== Small molecules identified in human and rat stool by reversed-phase LC-MS/MS ==

Stool samples from humans and rats were extracted and analysed by C18 reversed-phase liquid chromatography with positive-mode tandem mass spectrometry. Compounds were named by matching fragment spectra to reference libraries, so the list covers only molecules with library matches and mixes both species. Stool metabolites come from the host's diet, from host secretions such as bile, and from metabolism by gut microbes.

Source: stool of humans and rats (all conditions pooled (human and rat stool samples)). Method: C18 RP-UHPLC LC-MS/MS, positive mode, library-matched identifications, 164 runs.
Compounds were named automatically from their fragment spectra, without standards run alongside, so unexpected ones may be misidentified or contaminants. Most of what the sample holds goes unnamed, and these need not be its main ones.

molecule,runs identified in
Tryptophan,84/164
12-Ketolithocholic acid,71/164
Phenylalanine,70/164
Piperine,49/164
Riboflavin,46/164
Lithocholic acid,43/164
Tetrahydroharman-3-carboxylic acid,41/164
Oxindole-3-acetic acid,28/164
Cholic acid,21/164
Glycocholic acid,18/164
Sinapine,14/164
Trihydroxycholestanoic acid,11/164
Lumichrome,10/164
Omeprazole sulfide 5-carboxylic acid,9/164

Bile acids stand out, including cholic, glycocholic, lithocholic and 12-ketolithocholic acids; the last two are formed when gut bacteria modify primary bile acids. Some compounds reflect diet rather than host metabolism: piperine from black pepper and sinapine from mustard or rapeseed. The omeprazole metabolite indicates that some donors had taken this stomach-acid drug, and lumichrome is a breakdown product of riboflavin.